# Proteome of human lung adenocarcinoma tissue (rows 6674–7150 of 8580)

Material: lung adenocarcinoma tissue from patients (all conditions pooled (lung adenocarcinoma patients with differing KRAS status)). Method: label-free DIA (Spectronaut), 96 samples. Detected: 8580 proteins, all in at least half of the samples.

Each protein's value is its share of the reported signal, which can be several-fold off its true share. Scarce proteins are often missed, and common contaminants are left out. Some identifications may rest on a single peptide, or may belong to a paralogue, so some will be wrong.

Rank	Gene	Accession	Abundance (ppm)	Seen in
6674	SNUPN	O95149	9	78/96
6675	DTWD2	Q8NBA8	9	81/96
6676	CDKN2A	CDKN2A	9	93/96
6677	HACL1	Q9UJ83	9	93/96
6678	POLR1F	Q3B726	9	92/96
6679	TSEN15	Q8WW01	9	74/96
6680	N4BP2L1	Q5TBK1	9	79/96
6681	SFSWAP	Q12872	9	88/96
6682	NUDT12	Q9BQG2	9	92/96
6683	HLTF	Q14527	9	78/96
6684	TMEM126B	Q8IUX1	9	87/96
6685	AKT3	Q9Y243	9	96/96
6686	MPHOSPH6	Q99547	9	91/96
6687	SAMD9L	Q8IVG5	9	94/96
6688	CLK3	P49761	9	73/96
6689	C4BPB	P20851	9	92/96
6690	SDK1	Q7Z5N4	9	87/96
6691	RAPGEF2	Q9Y4G8	9	88/96
6692	PPAN	Q9NQ55	9	80/96
6693	LAX1	Q8IWV1	9	57/96
6694	SLC25A51	Q9H1U9	9	86/96
6695	RRP8	O43159	9	88/96
6696	NUDT8	Q8WV74	8.9	88/96
6697	DVL3	Q92997	8.9	84/96
6698	NFXL1	Q6ZNB6	8.9	96/96
6699	AAR2	Q9Y312	8.9	96/96
6700	CCN2	P29279	8.9	89/96
6701	ARHGAP5	Q13017	8.9	94/96
6702	CEBPZ	Q03701	8.9	74/96
6703	PPP1R10	Q96QC0	8.9	94/96
6704	CALCOCO1	Q9P1Z2	8.9	93/96
6705	DNAJB4	Q9UDY4	8.9	96/96
6706	PTRH1	Q86Y79	8.9	90/96
6707	CTU1	Q7Z7A3	8.9	85/96
6708	AGAP2	Q99490	8.9	82/96
6709	SELL	P14151	8.9	51/96
6710	AAGAB	Q6PD74	8.9	94/96
6711	EPHB4	P54760	8.9	85/96
6712	NOL6	Q9H6R4	8.9	95/96
6713	MAFG	O15525	8.9	83/96
6714	TTC27	Q6P3X3	8.9	94/96
6715	GTF2H3	Q13889	8.9	89/96
6716	TAF10	Q12962	8.9	96/96
6717	EIF1B	O60739	8.9	76/96
6718	TSC2	P49815	8.9	96/96
6719	PCM1	Q15154	8.9	96/96
6720	SLC1A3	P43003	8.8	79/96
6721	SLC12A5	Q9H2X9	8.8	55/96
6722	ACBD6	Q9BR61	8.8	93/96
6723	DPP8	Q6V1X1	8.8	95/96
6724	CEP170B	Q9Y4F5	8.8	96/96
6725	ATG4C	Q96DT6	8.8	88/96
6726	TADA1	Q96BN2	8.8	79/96
6727	GORAB	Q5T7V8	8.8	74/96
6728	ZMYND8	Q9ULU4	8.8	93/96
6729	VWA2	Q5GFL6	8.8	74/96
6730	CDKN1B	P46527	8.8	96/96
6731	NCOR1	O75376	8.8	95/96
6732	LYVE1	Q9Y5Y7	8.8	72/96
6733	SESN2	P58004	8.8	82/96
6734	PLPP1	O14494	8.8	92/96
6735	C3orf38	Q5JPI3	8.8	93/96
6736	NEDD9	Q14511	8.8	57/96
6737	SLC66A2	Q8N2U9	8.8	95/96
6738	RHAG	Q02094	8.8	62/96
6739	CAMSAP1	Q5T5Y3	8.8	83/96
6740	SARM1	Q6SZW1	8.8	95/96
6741	PIAS1	O75925	8.7	71/96
6742	RRP1B	Q14684	8.7	89/96
6743	FHIP1A	Q05DH4	8.7	80/96
6744	ZBP1	Q9H171	8.7	70/96
6745	PTAR1	Q7Z6K3	8.7	86/96
6746	ZKSCAN1	P17029	8.7	83/96
6747	HOMER1	Q86YM7	8.7	90/96
6748	CBLB	Q13191	8.7	85/96
6749	SGF29	Q96ES7	8.7	94/96
6750	TOP2A	P11388	8.7	70/96
6751	TDP2	O95551	8.7	89/96
6752	RAPGEF1	Q13905	8.7	94/96
6753	MLH1	P40692	8.6	84/96
6754	CLEC16A	Q2KHT3	8.6	95/96
6755	ERAL1	O75616	8.6	82/96
6756	BRMS1	Q9HCU9	8.6	85/96
6757	DHX58	Q96C10	8.6	94/96
6758	TFPI	P10646	8.6	96/96
6759	NT5C1B	Q96P26	8.6	65/96
6760	PHLDA3	Q9Y5J5	8.6	95/96
6761	NOS3	P29474	8.6	95/96
6762	UBE3B	Q7Z3V4	8.6	91/96
6763	PIKFYVE	Q9Y2I7	8.6	91/96
6764	RRP15	Q9Y3B9	8.6	89/96
6765	INTS14	Q96SY0	8.6	95/96
6766	RBM28	Q9NW13	8.6	96/96
6767	MAD1L1	Q9Y6D9	8.6	92/96
6768	HSD17B13	Q7Z5P4	8.6	62/96
6769	JAML	Q86YT9	8.6	87/96
6770	YRDC	Q86U90	8.6	95/96
6771	CDR2L	Q86X02	8.6	56/96
6772	HAUS4	Q9H6D7	8.6	85/96
6773	IREB2	P48200	8.5	95/96
6774	GEMIN4	P57678	8.5	94/96
6775	BIRC6	Q9NR09	8.5	96/96
6776	HELZ	P42694	8.5	90/96
6777	MKLN1	Q9UL63	8.5	88/96
6778	MGAT3	Q09327	8.5	58/96
6779	SMARCD1	Q96GM5	8.5	95/96
6780	MED27	Q6P2C8	8.5	80/96
6781	IMUP	Q9GZP8	8.5	86/96
6782	PPM1L	Q5SGD2	8.5	81/96
6783	RELB	Q01201	8.5	83/96
6784	RSPRY1	Q96DX4	8.5	76/96
6785	ZNF24	P17028	8.5	91/96
6786	MTARC1	Q5VT66	8.5	64/96
6787	MFSD4A	Q8N468	8.5	56/96
6788	DNAJB9	Q9UBS3	8.5	78/96
6789	TTC4	O95801	8.5	89/96
6790	ZC3H18	Q86VM9	8.5	96/96
6791	ATP7A	Q04656	8.5	90/96
6792	CHURC1	Q8WUH1	8.5	81/96
6793	MRFAP1	Q9Y605	8.5	86/96
6794	DNAJC30	Q96LL9	8.5	72/96
6795	PAM	P19021	8.5	84/96
6796	SNIP1	Q8TAD8	8.5	92/96
6797	LDB3	O75112	8.5	74/96
6798	APOC4	P55056	8.5	73/96
6799	SEC14L4	Q9UDX3	8.5	75/96
6800	TSPAN4	O14817	8.5	86/96
6801	CCDC110	Q8TBZ0	8.4	82/96
6802	NOL7	Q9UMY1	8.4	83/96
6803	MOCS1	Q9NZB8	8.4	64/96
6804	DCAF13	Q9NV06	8.4	93/96
6805	IGLV5-45	A0A087WSX0	8.4	77/96
6806	WNT5A	P41221	8.4	82/96
6807	SLC35C1	Q96A29	8.4	59/96
6808	FAM168A	Q92567	8.4	96/96
6809	MRPL42	Q9Y6G3	8.4	83/96
6810	PLPP2	O43688	8.4	74/96
6811	COLGALT2	Q8IYK4	8.4	52/96
6812	AGO4	Q9HCK5	8.4	65/96
6813	GPAT4	Q86UL3	8.4	88/96
6814	DPY19L3	Q6ZPD9	8.4	87/96
6815	S100B	P04271	8.4	93/96
6816	C5orf22	Q49AR2	8.4	81/96
6817	NRBF2	Q96F24	8.4	87/96
6818	CFP	P27918	8.3	95/96
6819	ARAP3	Q8WWN8	8.3	93/96
6820	POM121C	A8CG34	8.3	88/96
6821	IL37	Q9NZH6	8.3	63/96
6822	SLC37A3	Q8NCC5	8.3	76/96
6823	GLE1	Q53GS7	8.3	84/96
6824	ORC5	O43913	8.3	95/96
6825	SETDB1	Q15047	8.3	87/96
6826	CNOT8	Q9UFF9	8.3	78/96
6827	HPS3	Q969F9	8.3	86/96
6828	FLCN	Q8NFG4	8.3	90/96
6829	TM4SF1	P30408	8.3	91/96
6830	SRR	Q9GZT4	8.3	70/96
6831	RPP25	Q9BUL9	8.3	87/96
6832	ZNFX1	Q9P2E3	8.3	95/96
6833	MIB1	Q86YT6	8.3	84/96
6834	SMG6	Q86US8	8.3	86/96
6835	IRF4	Q15306	8.3	85/96
6836	IGHMBP2	P38935	8.3	93/96
6837	DAB2IP	Q5VWQ8	8.3	91/96
6838	SDE2	Q6IQ49	8.3	92/96
6839	BCL2L15	Q5TBC7	8.3	66/96
6840	PHF6	Q8IWS0	8.3	92/96
6841	BRD2	P25440	8.3	85/96
6842	RASGRP2	Q7LDG7	8.3	73/96
6843	ERC1	Q8IUD2	8.3	94/96
6844	ERCC4	Q92889	8.3	95/96
6845	E2F4	Q16254	8.3	88/96
6846	CKS1B	P61024	8.3	78/96
6847	LRRN4	Q8WUT4	8.3	59/96
6848	RASL12	Q9NYN1	8.3	82/96
6849	GTPBP10	A4D1E9	8.3	87/96
6850	KDELR3	O43731	8.3	78/96
6851	CDC42BPA	Q5VT25	8.2	95/96
6852	CDCP1	Q9H5V8	8.2	71/96
6853	RERE	Q9P2R6	8.2	77/96
6854	DFFB	O76075	8.2	94/96
6855	PLEKHM2	Q8IWE5	8.2	90/96
6856	SYNJ2	O15056	8.2	72/96
6857	KLHL18	O94889	8.2	84/96
6858	ACD	Q96AP0	8.2	67/96
6859	RBL2	Q08999	8.2	92/96
6860	FETUB	Q9UGM5	8.2	91/96
6861	SHBG	P04278	8.2	82/96
6862	SPHK1	Q9NYA1	8.2	84/96
6863	OAF	Q86UD1	8.2	78/96
6864	C1orf52	Q8N6N3	8.2	69/96
6865	STON2	Q8WXE9	8.2	83/96
6866	PACS2	Q86VP3	8.2	96/96
6867	DUSP11	O75319	8.2	67/96
6868	AMT	P48728	8.2	81/96
6869	STN1	Q9H668	8.2	95/96
6870	MRPL30	Q8TCC3	8.2	96/96
6871	TBP	P20226	8.2	92/96
6872	H2BC17	P23527	8.2	89/96
6873	BTBD2	Q9BX70	8.2	91/96
6874	MED29	Q9NX70	8.2	79/96
6875	USP13	Q92995	8.2	88/96
6876	ZFP36L2	P47974	8.2	86/96
6877	PIK3R2	O00459	8.2	90/96
6878	ERO1B	Q86YB8	8.2	87/96
6879	STX11	O75558	8.2	96/96
6880	NEK6	Q9HC98	8.2	86/96
6881	NDUFAF8	A1L188	8.1	96/96
6882	SLC15A2	Q16348	8.1	52/96
6883	SFRP4	Q6FHJ7	8.1	70/96
6884	MID1	O15344	8.1	94/96
6885	AHSP	Q9NZD4	8.1	89/96
6886	SPEN	Q96T58	8.1	96/96
6887	SNCB	Q16143	8.1	84/96
6888	MATK	P42679	8.1	88/96
6889	NFIA	Q12857	8.1	96/96
6890	ABCD4	O14678	8.1	90/96
6891	RAB19	A4D1S5	8.1	90/96
6892	DUS3L	Q96G46	8.1	94/96
6893	MORC3	Q14149	8.1	96/96
6894	LONP2	Q86WA8	8.1	96/96
6895	PIK3CA	P42336	8.1	91/96
6896	IPO11	Q9UI26	8.1	96/96
6897	NVL	O15381	8.1	87/96
6898	CALHM5	Q8N5C1	8.1	94/96
6899	GAS6	Q14393	8.1	94/96
6900	ARFRP1	Q13795	8	96/96
6901	CNTNAP1	P78357	8	88/96
6902	COX4I2	Q96KJ9	8	70/96
6903	KCMF1	Q9P0J7	8	96/96
6904	ITPRIP	Q8IWB1	8	91/96
6905	SURF6	O75683	8	88/96
6906	SURF2	Q15527	8	55/96
6907	TG	P01266	8	85/96
6908	POF1B	Q8WVV4	8	80/96
6909	RNF25	Q96BH1	8	95/96
6910	SPPL2B	Q8TCT7	8	75/96
6911	GUCY1A2	P33402	8	84/96
6912	TFEB	P19484	8	81/96
6913	TBC1D22B	Q9NU19	8	70/96
6914	CCM2	Q9BSQ5	8	93/96
6915	OXNAD1	Q96HP4	8	66/96
6916	CCDC186	Q7Z3E2	8	83/96
6917	WDR59	Q6PJI9	8	96/96
6918	RAB11FIP5	Q9BXF6	8	96/96
6919	BAZ2A	Q9UIF9	8	84/96
6920	TCAP	O15273	8	57/96
6921	CERS6	Q6ZMG9	8	89/96
6922	SLC39A1	Q9NY26	8	76/96
6923	CD163L1	Q9NR16	8	95/96
6924	PHAX	Q9H814	8	96/96
6925	TSPAN6	O43657	8	95/96
6926	TMPRSS2	O15393	8	57/96
6927	INPP5B	P32019	8	85/96
6928	PXN	P49023	8	96/96
6929	PLXNA1	Q9UIW2	7.9	96/96
6930	APTX	Q7Z2E3	7.9	74/96
6931	NRP2	O60462	7.9	87/96
6932	NIP7	Q9Y221	7.9	96/96
6933	ACP3	P15309	7.9	93/96
6934	C6orf132	Q5T0Z8	7.9	90/96
6935	ELP4	Q96EB1	7.9	86/96
6936	SLC30A6	Q6NXT4	7.9	69/96
6937	NOC3L	Q8WTT2	7.9	88/96
6938	PEG10	Q86TG7	7.9	71/96
6939	TTC13	Q8NBP0	7.9	81/96
6940	ADGRA2	Q96PE1	7.9	76/96
6941	DNAJC16	Q9Y2G8	7.9	82/96
6942	HMBOX1	Q6NT76	7.9	76/96
6943	CWC22	Q9HCG8	7.9	92/96
6944	CXXC1	Q9P0U4	7.9	96/96
6945	PIGX	Q8TBF5	7.9	60/96
6946	SDCBP2	Q9H190	7.9	60/96
6947	DCUN1D3	Q8IWE4	7.9	93/96
6948	ANKMY2	Q8IV38	7.9	95/96
6949	STARD5	Q9NSY2	7.9	85/96
6950	MEGF6	O75095	7.9	93/96
6951	LUZP1	Q86V48	7.9	96/96
6952	ST6GALNAC4	Q9H4F1	7.9	53/96
6953	AIG1	Q9NVV5	7.9	57/96
6954	TUBGCP6	Q96RT7	7.8	91/96
6955	IRAG1	Q9Y6F6	7.8	90/96
6956	KCT2	Q8NC54	7.8	76/96
6957	C19orf47	Q8N9M1	7.8	95/96
6958	MAGI1	Q96QZ7	7.8	83/96
6959	BICC1	Q9H694	7.8	72/96
6960	SLC35C2	Q9NQQ7	7.8	64/96
6961	RTF2	Q9BY42	7.8	94/96
6962	RIPK2	O43353	7.8	96/96
6963	CNOT11	Q9UKZ1	7.8	94/96
6964	FAM3A	P98173	7.8	87/96
6965	P4HTM	Q9NXG6	7.8	77/96
6966	IGKV1D-16	P01601	7.8	55/96
6967	CSF1R	P07333	7.8	86/96
6968	BRD1	O95696	7.8	92/96
6969	SAMD4B	Q5PRF9	7.8	96/96
6970	FCF1	Q9Y324	7.8	79/96
6971	DMD	P11532	7.8	92/96
6972	TTI1	O43156	7.8	81/96
6973	RBBP6	Q7Z6E9	7.8	85/96
6974	HLA-DOB	P13765	7.8	82/96
6975	TLCD4	Q96MV1	7.8	54/96
6976	LILRB4	Q8NHJ6	7.8	82/96
6977	ANKLE2	Q86XL3	7.8	96/96
6978	TSC22D2	O75157	7.8	95/96
6979	POLR3D	P05423	7.8	93/96
6980	AGO3	Q9H9G7	7.8	96/96
6981	MNAT1	P51948	7.8	88/96
6982	C6orf89	Q6UWU4	7.7	82/96
6983	IKZF1	Q13422	7.7	86/96
6984	CCDC9B	Q6ZUT6	7.7	96/96
6985	MBIP	Q9NS73	7.7	81/96
6986	EED	O75530	7.7	93/96
6987	TRIP13	Q15645	7.7	55/96
6988	WDR20	Q8TBZ3	7.7	89/96
6989	QRSL1	Q9H0R6	7.7	87/96
6990	GLCE	O94923	7.7	72/96
6991	BLOC1S5	Q8TDH9	7.7	96/96
6992	AGPAT4	Q9NRZ5	7.7	76/96
6993	KATNB1	Q9BVA0	7.7	95/96
6994	MASP1	P48740	7.7	82/96
6995	KHNYN	O15037	7.7	89/96
6996	MMGT1	Q8N4V1	7.7	95/96
6997	HELZ2	Q9BYK8	7.7	96/96
6998	SH3TC1	Q8TE82	7.7	87/96
6999	GNPTAB	Q3T906	7.7	92/96
7000	ERCC3	P19447	7.7	94/96
7001	NME4	O00746	7.7	85/96
7002	SPATA18	Q8TC71	7.7	82/96
7003	POLD3	Q15054	7.7	76/96
7004	MTERF4	Q7Z6M4	7.7	84/96
7005	DVL2	O14641	7.6	95/96
7006	IGHV3-64	A0A075B6Q5	7.6	59/96
7007	SULF1	Q8IWU6	7.6	74/96
7008	IGLC7	A0M8Q6	7.6	85/96
7009	RNGTT	O60942	7.6	93/96
7010	AHDC1	Q5TGY3	7.6	84/96
7011	INTS4	Q96HW7	7.6	95/96
7012	GRAMD2B	Q96HH9	7.6	69/96
7013	DHX40	Q8IX18	7.6	87/96
7014	PDCD2	Q16342	7.6	61/96
7015	CD207	Q9UJ71	7.6	87/96
7016	CDC42BPG	Q6DT37	7.6	94/96
7017	ECSIT	Q9BQ95	7.6	94/96
7018	PRSS23	O95084	7.6	86/96
7019	RBM6	P78332	7.6	95/96
7020	ICOSLG	O75144	7.6	72/96
7021	C1RL	Q9NZP8	7.6	92/96
7022	YJU2	Q9BW85	7.6	90/96
7023	TASOR	Q9UK61	7.6	82/96
7024	DTNA	Q9Y4J8	7.6	91/96
7025	IL17RA	Q96F46	7.6	60/96
7026	ATP11B	Q9Y2G3	7.6	96/96
7027	TRAF3IP3	Q9Y228	7.6	88/96
7028	RAB3IP	Q96QF0	7.6	79/96
7029	TMEM38B	Q9NVV0	7.6	61/96
7030	HSPB7	Q9UBY9	7.6	90/96
7031	NBEAL1	Q6ZS30	7.5	94/96
7032	GRK5	P34947	7.5	90/96
7033	DIP2C	Q9Y2E4	7.5	71/96
7034	ZNF346	Q9UL40	7.5	90/96
7035	CENPC	Q03188	7.5	70/96
7036	SLC37A2	Q8TED4	7.5	71/96
7037	HOOK2	Q96ED9	7.5	88/96
7038	CARNMT1	Q8N4J0	7.5	88/96
7039	PRR14	Q9BWN1	7.5	87/96
7040	CCDC51	Q96ER9	7.5	95/96
7041	NSUN5	Q96P11	7.5	93/96
7042	TCF20	Q9UGU0	7.5	75/96
7043	RPUSD2	Q8IZ73	7.5	93/96
7044	COQ10A	Q96MF6	7.5	82/96
7045	PARD3	Q8TEW0	7.5	94/96
7046	IFT57	Q9NWB7	7.5	86/96
7047	TRHDE	Q9UKU6	7.5	53/96
7048	LGI4	Q8N135	7.5	58/96
7049	NAIP	Q13075	7.5	91/96
7050	CD247	P20963	7.5	84/96
7051	FAS	P25445	7.4	96/96
7052	CLSTN1	O94985	7.4	77/96
7053	FLI1	Q01543	7.4	90/96
7054	MYCBP2	O75592	7.4	96/96
7055	GPALPP1	Q8IXQ4	7.4	95/96
7056	C1orf226	A1L170	7.4	61/96
7057	MTRR	Q9UBK8	7.4	84/96
7058	ZFYVE1	Q9HBF4	7.4	90/96
7059	TRNAU1AP	Q9NX07	7.4	74/96
7060	BLOC1S6	Q9UL45	7.4	88/96
7061	B3GNT2	Q9NY97	7.4	65/96
7062	MALSU1	Q96EH3	7.4	88/96
7063	COA5	Q86WW8	7.4	90/96
7064	PRKD3	O94806	7.4	67/96
7065	NF1	P21359	7.4	96/96
7066	SPACA9	Q96E40	7.4	70/96
7067	YTHDF1	Q9BYJ9	7.4	96/96
7068	MYO19	Q96H55	7.4	69/96
7069	CELSR1	Q9NYQ6	7.4	86/96
7070	COBL	O75128	7.4	92/96
7071	DNAH8	Q96JB1	7.4	74/96
7072	CCDC88C	Q9P219	7.4	69/96
7073	EHMT2	Q96KQ7	7.4	91/96
7074	SERPINE1	P05121	7.4	78/96
7075	DCAF6	Q58WW2	7.4	85/96
7076	AIF1L	Q9BQI0	7.4	85/96
7077	KLF13	Q9Y2Y9	7.4	94/96
7078	ATP13A3	Q9H7F0	7.3	60/96
7079	USP32	Q8NFA0	7.3	94/96
7080	PKP4	Q99569	7.3	93/96
7081	NCOA3	Q9Y6Q9	7.3	86/96
7082	CTSK	P43235	7.3	66/96
7083	DHFR	P00374	7.3	64/96
7084	AADAC	P22760	7.3	62/96
7085	FAM241A	Q8N8J7	7.3	53/96
7086	FOXP1	Q9H334	7.3	84/96
7087	ANKRD35	Q8N283	7.3	83/96
7088	LILRB2	Q8N423	7.3	80/96
7089	SMIM7	Q9BQ49	7.3	83/96
7090	VSIR	Q9H7M9	7.3	91/96
7091	AQP3	Q92482	7.3	62/96
7092	FCHSD2	O94868	7.3	86/96
7093	MYOT	Q9UBF9	7.3	80/96
7094	PZP	P20742	7.3	55/96
7095	EXOC3L4	Q17RC7	7.3	85/96
7096	PTCD1	O75127	7.3	55/96
7097	IL1RN	P18510	7.3	68/96
7098	CCNDBP1	O95273	7.3	88/96
7099	CHCHD10	Q8WYQ3	7.3	65/96
7100	ANKRD10	Q9NXR5	7.3	95/96
7101	ZNHIT2	Q9UHR6	7.3	90/96
7102	FHIP2B	Q86V87	7.3	61/96
7103	PCMTD2	Q9NV79	7.2	64/96
7104	DDX28	Q9NUL7	7.2	89/96
7105	MBD1	Q9UIS9	7.2	96/96
7106	JUNB	P17275	7.2	79/96
7107	ABHD17A	Q96GS6	7.2	86/96
7108	FAM117B	Q6P1L5	7.2	86/96
7109	DYNC2H1	Q8NCM8	7.2	95/96
7110	FKBPL	Q9UIM3	7.2	60/96
7111	MYL3	P08590	7.2	82/96
7112	SMPDL3A	Q92484	7.2	75/96
7113	CEACAM8	P31997	7.2	84/96
7114	KLHL42	Q9P2K6	7.2	84/96
7115	S1PR1	P21453	7.2	80/96
7116	RFXAP	O00287	7.2	81/96
7117	MANSC1	Q9H8J5	7.2	67/96
7118	ARHGEF5	Q12774	7.2	95/96
7119	SMUG1	Q53HV7	7.2	75/96
7120	COPRS	Q9NQ92	7.2	70/96
7121	RILPL2	Q969X0	7.2	83/96
7122	LRP10	Q7Z4F1	7.2	89/96
7123	ORC2	Q13416	7.2	89/96
7124	PIEZO1	Q92508	7.2	88/96
7125	TTC39A	Q5SRH9	7.2	85/96
7126	ZFAND2B	Q8WV99	7.1	91/96
7127	FBXO30	Q8TB52	7.1	89/96
7128	ELOA	Q14241	7.1	94/96
7129	APOBEC3B	Q9UH17	7.1	80/96
7130	WAC	Q9BTA9	7.1	92/96
7131	CLCA2	Q9UQC9	7.1	55/96
7132	CBX6	O95503	7.1	78/96
7133	TTC30A	TTC30A	7.1	82/96
7134	MED22	Q15528	7.1	94/96
7135	BSDC1	Q9NW68	7.1	96/96
7136	FRK	P42685	7.1	88/96
7137	MED24	O75448	7.1	95/96
7138	LRRC32	Q14392	7.1	62/96
7139	TRIO	O75962	7.1	94/96
7140	SMG7	Q92540	7.1	80/96
7141	PHACTR4	Q8IZ21	7.1	96/96
7142	PNPLA4	P41247	7.1	83/96
7143	SLC4A4	Q9Y6R1	7	73/96
7144	PRR15L	Q9BU68	7	70/96
7145	CEP85	Q6P2H3	7	65/96
7146	DNAJC2	Q99543	7	96/96
7147	PRRX2	Q99811	7	60/96
7148	SRGAP2	O75044	7	93/96
7149	KLHDC4	Q8TBB5	7	92/96
7150	PGGHG	Q32M88	7	76/96